Title: PIGS – Phosphatidylinositol glycan anchor biosynthesis class S in Chlorocebus sabaeus

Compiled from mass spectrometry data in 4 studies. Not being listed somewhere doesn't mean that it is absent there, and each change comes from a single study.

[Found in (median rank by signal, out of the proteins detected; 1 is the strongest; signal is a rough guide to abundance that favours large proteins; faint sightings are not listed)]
COS-7 cells | #2300 of 7900 (1 study)
Vero E6 cells | #2700 of 6100 (1 study)
Vero E6 cells (Chlorocebus sabaeus with Severe acute respiratory syndrome coronavirus 2) | #2900 of 4400 (3 studies, 2200 to 3000)